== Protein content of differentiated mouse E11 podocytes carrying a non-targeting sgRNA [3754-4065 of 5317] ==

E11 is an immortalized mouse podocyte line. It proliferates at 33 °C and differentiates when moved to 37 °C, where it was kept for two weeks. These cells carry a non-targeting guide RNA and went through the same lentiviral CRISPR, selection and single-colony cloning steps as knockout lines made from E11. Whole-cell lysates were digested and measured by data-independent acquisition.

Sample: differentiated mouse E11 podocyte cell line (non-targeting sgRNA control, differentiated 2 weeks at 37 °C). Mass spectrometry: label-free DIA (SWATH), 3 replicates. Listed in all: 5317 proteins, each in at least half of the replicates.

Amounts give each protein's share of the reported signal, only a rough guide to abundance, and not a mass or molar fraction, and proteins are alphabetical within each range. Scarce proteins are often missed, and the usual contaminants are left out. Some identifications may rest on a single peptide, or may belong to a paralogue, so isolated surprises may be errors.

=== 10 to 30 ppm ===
Abr (Active breakpoint cluster region-related protein); Adamts13 (A disintegrin and metalloproteinase with thrombospondin motifs 13); Adamts5 (A disintegrin and metalloproteinase with thrombospondin motifs 5); Akap1 (A-kinase anchor protein 1, mitochondrial); Amot (Angiomotin); Anapc1 (Anaphase-promoting complex subunit 1); Anapc5 (Anaphase-promoting complex subunit 5); Ankrd46 (Ankyrin repeat domain-containing protein 46); Apbb2 (Amyloid beta precursor protein binding family B member 2); Arl6 (ADP-ribosylation factor-like protein 6); Arl6ip1 (ADP-ribosylation factor-like protein 6-interacting protein 1); Asah2 (Neutral ceramidase); Atg5 (Autophagy protein 5); Atg7 (Ubiquitin-like modifier-activating enzyme ATG7).
Atp7a (Copper-transporting ATPase 1); Aup1 (Lipid droplet-regulating VLDL assembly factor AUP1); B3gat3 (Galactosylgalactosylxylosylprotein 3-beta-glucuronosyltransferase 3); B4gat1 (Beta-1,4-glucuronyltransferase 1); Bccip (BRCA2 and CDKN1A-interacting protein); Bckdk (Branched-chain alpha-ketoacid dehydrogenase kinase); Bid (BH3-interacting domain death agonist); Bloc1s4 (Biogenesis of lysosome-related organelles complex 1 subunit 4); Bmp2k (BMP-2-inducible protein kinase); Bnip2 (BCL2/adenovirus E1B 19 kDa protein-interacting protein 2); Brcc3 (Lys-63-specific deubiquitinase BRCC36); Brox (BRO1 domain-containing protein BROX); Caap1 (Caspase activity and apoptosis inhibitor 1); Calcoco1 (Calcium-binding and coiled-coil domain-containing protein 1).
Cand2 (Cullin-associated NEDD8-dissociated protein 2); Ccdc25 (Coiled-coil domain-containing protein 25); Ccdc80 (Coiled-coil domain-containing protein 80); Cenpu (Centromere protein U); Cgnl1 (Cingulin-like protein 1); Chsy1 (Chondroitin sulfate synthase 1); Ciao2b (Cytosolic iron-sulfur assembly component 2B); Cks1b (Cyclin-dependent kinases regulatory subunit 1); Clasp2 (CLIP-associating protein 2); Clcn7 (H(+)/Cl(-) exchange transporter 7); Clip2 (CAP-Gly domain-containing linker protein 2); Cmas (N-acylneuraminate cytidylyltransferase); Cmss1 (Protein CMSS1); Cmtm7 (CKLF-like MARVEL transmembrane domain-containing protein 7).
Cnnm3 (Metal transporter CNNM3); Coa6 (Cytochrome c oxidase assembly factor 6 homolog); Col5a1 (Collagen alpha-1(V) chain); Cops7b (COP9 signalosome complex subunit 7b); Cox19 (Cytochrome c oxidase assembly protein COX19); Csnk1g2 (Casein kinase I isoform gamma-2); Ctdp1 (RNA polymerase II subunit A C-terminal domain phosphatase); Ctsh (Pro-cathepsin H); Dars2 (Aspartate--tRNA ligase, mitochondrial); Dcaf5 (DDB1- and CUL4-associated factor 5); Dcbld2 (Discoidin, CUB and LCCL domain-containing protein 2); Ddx20 (Probable ATP-dependent RNA helicase DDX20); Ddx24 (ATP-dependent RNA helicase DDX24); Dera (Deoxyribose-phosphate aldolase).
Dimt1 (Dimethyladenosine transferase); Dmac1 (Distal membrane-arm assembly complex protein 1); Dmac2l (ATP synthase subunit s, mitochondrial); Dnaaf5 (Dynein axonemal assembly factor 5); Dnajb6 (DnaJ homolog subfamily B member 6); Dram2 (DNA damage-regulated autophagy modulator protein 2); Dyrk1a (Dual specificity tyrosine-phosphorylation-regulated kinase 1A); Efr3a (Protein EFR3 homolog A); Eif2b1 (Translation initiation factor eIF2B subunit alpha); Elac2 (Zinc phosphodiesterase ELAC protein 2); Elmod2 (ELMO domain-containing protein 2); Elp2 (Elongator complex protein 2); Ensa (Alpha-endosulfine); Ep300/Crebbp (Histone acetyltransferase p300).
Exoc5 (Exocyst complex component 5); Exosc4 (Exosome complex component RRP41); Exosc5 (Exosome complex component RRP46); Fam114a2 (Protein FAM114A2); Fam120c (Constitutive coactivator of PPAR-gamma-like protein 2); Fcho2 (F-BAR domain only protein 2); Fdx2 (Ferredoxin-2, mitochondrial); Fhod1 (FH1/FH2 domain-containing protein 1); Fkbp7 (Peptidyl-prolyl cis-trans isomerase FKBP7); Fnbp1l (Formin-binding protein 1-like); Fryl (FRY-like transcription coactivator); Gabpa (GA-binding protein alpha chain); Gde1 (Glycerophosphodiester phosphodiesterase 1); Ggh (Gamma-glutamyl hydrolase).
Glmn (Glomulin); Gmeb1 (Glucocorticoid modulatory element-binding protein 1); Gmpr2/Gmpr (GMP reductase 2); Gnl3l (Guanine nucleotide-binding protein-like 3-like protein); Golim4 (Golgi integral membrane protein 4); Golm2 (Protein GOLM2); Gramd4 (GRAM domain-containing protein 4); Grb10 (Growth factor receptor-bound protein 10); Grk2 (Beta-adrenergic receptor kinase 1); Gtf3c5 (General transcription factor 3C polypeptide 5); Guf1 (Translation factor Guf1, mitochondrial); H2-K1 (H-2 class I histocompatibility antigen, K-B alpha chain); Hdhd5 (Haloacid dehalogenase-like hydrolase domain-containing 5); Heatr5b (HEAT repeat-containing protein 5B).
Hemk2 (Methyltransferase HEMK2); Hip1 (Huntingtin-interacting protein 1); Hmga2 (High mobility group protein HMGI-C); Hs2st1 (Heparan sulfate 2-O-sulfotransferase 1); Hsd17b7 (3-keto-steroid reductase/17-beta-hydroxysteroid dehydrogenase 7); Hspa1b/Hspa1a (Heat shock 70 kDa protein 1B); Igsf8 (Immunoglobulin superfamily member 8); Ikbkg (NF-kappa-B essential modulator); Ints2 (Integrator complex subunit 2); Ipo8 (Importin-8); Itpr2 (Inositol 1,4,5-trisphosphate-gated calcium channel ITPR2); Jmjd6 (Bifunctional arginine demethylase and lysyl-hydroxylase JMJD6); Kdm2a (Lysine-specific demethylase 2A); Keap1 (Kelch-like ECH-associated protein 1).
Kif16b (Kinesin-like protein KIF16B); Kri1 (Protein KRI1 homolog); Lad1 (Ladinin-1); Lancl1 (Glutathione S-transferase LANCL1); Lancl2 (LanC-like protein 2); Lcmt1 (Leucine carboxyl methyltransferase 1); Ldlr (Low-density lipoprotein receptor); Lmbrd1 (Lysosomal cobalamin transport escort protein LMBD1); Lpcat2 (Lysophosphatidylcholine acyltransferase 2); Lrba (Lipopolysaccharide-responsive and beige-like anchor protein); Lrrc1 (Leucine-rich repeat-containing protein 1); Lrrc8d (Volume-regulated anion channel subunit LRRC8D); Luzp1 (Leucine zipper protein 1); Mdp1 (Magnesium-dependent phosphatase 1).
Med14 (Mediator of RNA polymerase II transcription subunit 14); Med15 (Mediator of RNA polymerase II transcription subunit 15); Med23 (Mediator of RNA polymerase II transcription subunit 23); Med4 (Mediator of RNA polymerase II transcription subunit 4); Mgrn1 (E3 ubiquitin-protein ligase MGRN1); Micall2 (MICAL-like protein 2); Mmp2 (72 kDa type IV collagenase); Mri1 (Methylthioribose-1-phosphate isomerase); Mrpl51 (Large ribosomal subunit protein mL51); Mrps11 (Small ribosomal subunit protein uS11m); Mrps18b (Small ribosomal subunit protein mS40); Mrtfb (Myocardin-related transcription factor B); mt-Nd3 (NADH-ubiquinone oxidoreductase chain 3); Mta3 (Metastasis-associated protein MTA3).
Mterf2 (Transcription termination factor 2, mitochondrial); Mtg1 (Mitochondrial ribosome-associated GTPase 1); Mthfd2l (Bifunctional methylenetetrahydrofolate dehydrogenase/cyclohydrolase 2, mitochondrial); Mthfsd (Methenyltetrahydrofolate synthase domain-containing protein); Mtm1 (Myotubularin); Mtmr1 (Phosphatidylinositol-3-phosphate phosphatase MTMR1); Mtor (Serine/threonine-protein kinase mTOR); Mtres1 (Mitochondrial transcription rescue factor 1); Nck1 (SH2/SH3 adapter protein Nck1); Ncs1 (Neuronal calcium sensor 1); Ndufaf4 (NADH dehydrogenase [ubiquinone] 1 alpha subcomplex assembly factor 4); Nelfcd (Negative elongation factor D); Nemf (Ribosome quality control complex subunit NEMF); Nf2 (Merlin).
Nfia (Nuclear factor 1 A-type); Nfix/Nfia (Nuclear factor 1 X-type); Nfxl1 (Nuclear transcription factor, X-box-binding-like 1); Nol7 (U3 small nucleolar RNA-associated protein NOL7); Notch2 (Neurogenic locus notch homolog protein 2); Npr2 (Atrial natriuretic peptide receptor 2); Nr2f2/Nr2f6 (COUP transcription factor 2); Nrf1 (Nuclear respiratory factor 1); Nrp2 (Neuropilin-2); Ntn1 (Netrin-1); Odr4 (Protein odr-4 homolog); Osbpl1a (Oxysterol-binding protein-related protein 1); Otud4 (OTU domain-containing protein 4); Pacs1 (Phosphofurin acidic cluster sorting protein 1).
Pak4 (Serine/threonine-protein kinase PAK 4); Pals1 (Protein PALS1); Pax8 (Paired box protein Pax-8); Pcgf2/Bmi1 (Polycomb group RING finger protein 2); Pcid2 (PCI domain-containing protein 2); Pde12 (2',5'-phosphodiesterase 12); Pdpk1 (3-phosphoinositide-dependent protein kinase 1); Pdzd11 (PDZ domain-containing protein 11); Pecr (Peroxisomal trans-2-enoyl-CoA reductase); Pelo (Protein pelota homolog); Pex5 (Peroxisomal targeting signal 1 receptor); Pgap1 (GPI inositol-deacylase); Pgm3 (Phosphoacetylglucosamine mutase); Pgs1 (CDP-diacylglycerol--glycerol-3-phosphate 3-phosphatidyltransferase, mitochondrial).
Phactr4 (Phosphatase and actin regulator 4); Pi4k2b (Phosphatidylinositol 4-kinase type 2-beta); Pip4k2a/Pip4k2b (Phosphatidylinositol 5-phosphate 4-kinase type-2 alpha); Pip4p1 (Type 1 phosphatidylinositol 4,5-bisphosphate 4-phosphatase); Pisd (Phosphatidylserine decarboxylase proenzyme, mitochondrial); Plcb4 (1-phosphatidylinositol 4,5-bisphosphate phosphodiesterase); Plcd1 (1-phosphatidylinositol 4,5-bisphosphate phosphodiesterase delta-1); Plin2 (Perilipin-2); Pogz (Pogo transposable element with ZNF domain); Pola2 (DNA polymerase alpha subunit B); Pold2 (DNA polymerase delta subunit 2); Pomgnt2 (Protein O-linked-mannose beta-1,4-N-acetylglucosaminyltransferase 2); Pomp (Proteasome maturation protein); Pop4 (Ribonuclease P protein subunit p29).
Ppp1r12c (Protein phosphatase 1 regulatory subunit 12C); Prcp (Lysosomal Pro-X carboxypeptidase); Prkab1 (5'-AMP-activated protein kinase subunit beta-1); Prkcb (Protein kinase C beta type); Prnp (Major prion protein); Pros1 (Vitamin K-dependent protein S); Prss23 (Serine protease 23); Ptcd2 (Pentatricopeptide repeat-containing protein 2, mitochondrial); Ptpmt1 (Phosphatidylglycerophosphatase and protein-tyrosine phosphatase 1); Pum2 (Pumilio homolog 2); Q9D937 (Uncharacterized protein C11orf98 homolog); Qrich1 (Transcriptional regulator QRICH1); Qsox2 (Sulfhydryl oxidase 2); Rab24 (Ras-related protein Rab-24).
Rab3gap1 (Rab3 GTPase-activating protein catalytic subunit); Rab3gap2 (Rab3 GTPase-activating protein non-catalytic subunit); Rabac1 (Prenylated Rab acceptor protein 1); Rabl6 (Rab-like protein 6); Ranbp10 (Ran-binding protein 10); Ranbp9 (Ran-binding protein 9); Rbbp6 (E3 ubiquitin-protein ligase RBBP6); Rbm6 (RNA-binding motif protein 6); Rbms3/Rbms1 (RNA-binding motif, single-stranded-interacting protein 3); Rdh13 (Retinol dehydrogenase 13); Rfx3 (Transcription factor RFX3); Rimoc1 (RAB7A-interacting MON1-CCZ1 complex subunit 1); Rpf1 (Ribosome production factor 1); Rrm2 (Ribonucleoside-diphosphate reductase subunit M2).
Rrp7a (Ribosomal RNA-processing protein 7 homolog A); Rtf1 (RNA polymerase-associated protein RTF1 homolog); Sbno1/Sbno2 (Protein strawberry notch homolog 1); Scoc (Short coiled-coil protein); Sdhaf2 (Succinate dehydrogenase assembly factor 2, mitochondrial); Sdhaf4 (Succinate dehydrogenase assembly factor 4, mitochondrial); Sec16a (Protein transport protein Sec16A); Senp3 (Sentrin-specific protease 3); Septin8 (Septin-8); Setd1a (Histone-lysine N-methyltransferase SETD1A); Setd3 (Actin-histidine N-methyltransferase); Sh3bgrl3 (SH3 domain-binding glutamic acid-rich-like protein 3); Shc1 (SHC-transforming protein 1); Shcbp1 (SHC SH2 domain-binding protein 1).
Slc25a30 (Kidney mitochondrial carrier protein 1); Slc39a10 (Zinc transporter ZIP10); Slc49a4 (Solute carrier family 49 member 4); Slc9a1 (Sodium/hydrogen exchanger 1); Spns1 (Protein spinster homolog 1); Sptlc1 (Serine palmitoyltransferase 1); Srcap (Snf2-related CREBBP activator protein); Stag1 (Cohesin subunit SA-1); Svep1 (Sushi, von Willebrand factor type A, EGF and pentraxin domain-containing protein 1); Syap1 (Synapse-associated protein 1); Syde1 (Rho GTPase-activating protein SYDE1); Syf2 (Pre-mRNA-splicing factor SYF2); Sys1 (Protein SYS1 homolog); Taco1 (Translational activator of cytochrome c oxidase 1).
Tapbpl (Tapasin-related protein); Tbl1xr1 (F-box-like/WD repeat-containing protein TBL1XR1); Tefm (Transcription elongation factor, mitochondrial); Tfb1m (Dimethyladenosine transferase 1, mitochondrial); Timm17b (Mitochondrial import inner membrane translocase subunit Tim17-B); Timmdc1 (Complex I assembly factor TIMMDC1, mitochondrial); Tinag (Tubulo-interstitial nephritis antigen); Tmed3 (Transmembrane emp24 domain-containing protein 3); Tmem147 (BOS complex subunit TMEM147); Tmem161a (Transmembrane protein 161A); Tmem201 (Transmembrane protein 201); Tmem205 (Transmembrane protein 205); Tmem230 (Transmembrane protein 230); Tmem59 (Transmembrane protein 59).
Tmem9 (Proton-transporting V-type ATPase complex assembly regulator TMEM9); Top3b (DNA topoisomerase 3-beta-1); Tprg1l (Tumor protein p63-regulated gene 1-like protein); Tpst2 (Protein-tyrosine sulfotransferase 2); Tradd (Tumor necrosis factor receptor type 1-associated DEATH domain protein); Trappc5 (Trafficking protein particle complex subunit 5); Triap1 (TP53-regulated inhibitor of apoptosis 1); Trim3 (Tripartite motif-containing protein 3); Trmt1 (tRNA (guanine(26)-N(2))-dimethyltransferase); Tspan4 (Tetraspanin-4); Ttc9c (Tetratricopeptide repeat protein 9C); Twf2 (Twinfilin-2); Txn2 (Thioredoxin, mitochondrial); Txnrd2 (Thioredoxin reductase 2, mitochondrial).
Tyw1 (S-adenosyl-L-methionine-dependent tRNA 4-demethylwyosine synthase TYW1); Ube2e2 (Ubiquitin-conjugating enzyme E2 E2); Ube4a (Ubiquitin conjugation factor E4 A); Ubr2 (E3 ubiquitin-protein ligase UBR2); Ubxn6 (UBX domain-containing protein 6); Uhrf1 (E3 ubiquitin-protein ligase UHRF1); Uqcr11 (Cytochrome b-c1 complex subunit 10); Urb2 (URB2 ribosome biogenesis 2 homolog (S. cerevisiae)); Usp12 (Ubiquitin carboxyl-terminal hydrolase 12); Usp19 (Ubiquitin carboxyl-terminal hydrolase 19); Usp24 (Ubiquitin carboxyl-terminal hydrolase 24); Vps18 (Vacuolar protein sorting-associated protein 18 homolog); Vps26c (Vacuolar protein sorting-associated protein 26C); Vps41 (Vacuolar protein sorting-associated protein 41 homolog).
Vps4a (Vacuolar protein sorting-associated protein 4A); Vps53 (Vacuolar protein sorting-associated protein 53 homolog); Vsig10 (V-set and immunoglobulin domain-containing protein 10); Wdr55 (WD repeat-containing protein 55); Wdr7 (WD repeat-containing protein 7); Wdr91 (WD repeat-containing protein 91); Wiz (Protein Wiz); Wwc2 (Protein WWC2); Xxylt1 (Xyloside xylosyltransferase 1); Yeats4 (YEATS domain-containing protein 4); Yipf5 (Protein YIPF5); Zc3h13 (Zinc finger CCCH domain-containing protein 13); Zfand6 (AN1-type zinc finger protein 6); Zfp91 (E3 ubiquitin-protein ligase ZFP91).
Zfp957 (Zinc finger protein 957); Zmynd8 (Zinc finger, MYND-type-containing 8); Znf148 (Zinc finger protein 148); Znf22 (Zinc finger protein 22).